## Ide Insulin-degrading enzyme in Rattus norvegicus

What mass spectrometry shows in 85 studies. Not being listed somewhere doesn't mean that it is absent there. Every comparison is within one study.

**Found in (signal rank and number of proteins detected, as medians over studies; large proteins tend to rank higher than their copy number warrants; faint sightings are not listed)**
- INS-1 832/13 cells [rank 210 of 3200 (1 study)]
- saliva [rank 85 of 360 (1 study)]
- PC12 cells [rank 380 of 3600 (3 studies, 340 to 1200)]
- INS-1E cells [rank 520 of 6300 (2 studies, 200 to 830)]
- heart primordium [rank 570 of 7200 (1 study)]
- cerebrospinal fluid [rank 220 of 990 (1 study)]
- primitive heart tube [rank 600 of 7100 (1 study)]
- astrocytes [rank 450 of 3700 (1 study)]
- prostate [rank 520 of 3900 (1 study)]
- RCS cells [rank 510 of 3400 (1 study)]
- cardiomyocytes [rank 550 of 3500 (4 studies, 420 to 2000)]
- INS-1 cells [rank 660 of 5000 (1 study)]
- neurointermediate lobe of pituitary [rank 820 of 7400 (2 studies, 570 to 1100)]
- cardiac fibroblasts [rank 580 of 2800 (1 study)]
- skin [rank 310 of 780 (1 study)]
- right atrium [rank 870 of 5700 (1 study)]
- left atrium [rank 910 of 5600 (1 study)]
- cultured neuronal cells [rank 970 of 6300 (1 study)]
- submandibular gland [rank 860 of 4700 (1 study)]
- lateral septum [rank 790 of 3800 (1 study)]
- right ventricle [rank 990 of 5300 (1 study)]
- left ventricle [rank 1000 of 5400 (1 study)]
- NR8383 cells [rank 1100 of 6000 (1 study)]
- oligodendrocyte precursor cells [rank 930 of 3400 (1 study)]
- cortical neurons [rank 1100 of 4700 (1 study)]
- liver [rank 980 of 3300 (12 studies, middle half 870 to 1100)]
- heart ventricle [rank 830 of 2100 (1 study)]
- heart left ventricle [rank 1000 of 3300 (4 studies, 660 to 1700)]
- bone marrow mesenchymal stromal cells [rank 1600 of 7300 (1 study)]
- heart [rank 1200 of 4200 (9 studies, middle half 1100 to 1600)]
- kidney [rank 1300 of 4000 (6 studies, 1100 to 1800)]
- thymus [rank 1300 of 3800 (1 study)]
- ovary [rank 1100 of 2400 (1 study)]
- ependymal cells [rank 730 of 1100 (1 study)]
- testis [rank 1200 of 3000 (4 studies, 1100 to 1600)]
- kidney tubules [rank 1700 of 5900 (1 study)]
- cardiomyocyte-neuron co-culture [rank 1100 of 2500 (1 study)]
- frontal cortex [rank 1700 of 5800 (2 studies, 970 to 2500)]
- bronchoalveolar lavage fluid [rank 760 of 1100 (1 study)]
- C6 cells [rank 840 of 1300 (1 study)]
- cochlea [rank 1100 of 2000 (1 study)]
- trigeminal ganglion [rank 1800 of 4800 (1 study)]
- hippocampus [rank 2000 of 5600 (5 studies, 1400 to 2800)]
- skeletal muscle [rank 1400 of 2600 (2 studies, 1100 to 1700)]
- glomerulus [rank 2100 of 6200 (1 study)]
- urine [rank 1300 of 1900 (1 study)]
- spleen [rank 1500 of 2600 (1 study)]
- primary hepatocytes [rank 1400 of 2200 (1 study)]
- lung [rank 2200 of 5100 (3 studies, 1600 to 2500)]
- spinal cord [rank 2300 of 5500 (4 studies, 1900 to 3400)]
- R28 cells [rank 2100 of 4200 (1 study)]
- brain [rank 1900 of 3300 (6 studies, 940 to 2900)]
- spermatids [rank 2300 of 4200 (1 study)]
- medial prefrontal cortex [rank 2400 of 4500 (1 study)]
- atrial cardiomyocytes [rank 2500 of 4400 (1 study)]
- cerebellum molecular layer [rank 2800 of 5100 (1 study)]
- cerebellar white matter [rank 2700 of 4900 (1 study)]
- spermatocytes [rank 2700 of 4300 (1 study)]
- nucleus accumbens [rank 3400 of 5900 (2 studies, 2600 to 4200)]

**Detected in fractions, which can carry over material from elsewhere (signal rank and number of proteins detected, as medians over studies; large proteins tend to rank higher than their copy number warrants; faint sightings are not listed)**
- INS-1E cells, cytoplasm [rank 410 of 6800 (1 study)]
- PC12 cells, culture medium [rank 350 of 1900 (1 study)]
- frontal cortex, synaptosomes [rank 1200 of 6700 (1 study)]
- L6 myoblasts, membranes [rank 1500 of 6200 (1 study)]

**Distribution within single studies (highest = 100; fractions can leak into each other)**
- kidney 100, testis 92, skeletal muscle 72, lung 45
- fractions of INS-1E cells: cytoplasm 100, whole 35, membranes 4, nucleus 2

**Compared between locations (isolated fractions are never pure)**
- Rattus norvegicus | brain vs liver | 2-fold lower (n=3)
- femoral bone tissue of rats | defect callus with scaffold vs contralateral bone, diabetic rats, 21 days | 1.6-fold lower (n=4)
- Rattus norvegicus INS-1E cells | cytoplasm vs total lysate | 2.2-fold higher (n=3)
- Rattus norvegicus INS-1E cells | membrane fraction vs total lysate | 11-fold lower (n=3)
- Rattus norvegicus INS-1E cells | nucleus vs total lysate | 15-fold lower (n=3)
- Rattus norvegicus | kidney vs lung | 2.2-fold higher (n=8, technical repeats)
- Rattus norvegicus | liver vs brain | 2.2-fold higher (n=8, technical repeats)
- Rattus norvegicus | lung vs kidney | 2.3-fold lower (n=4)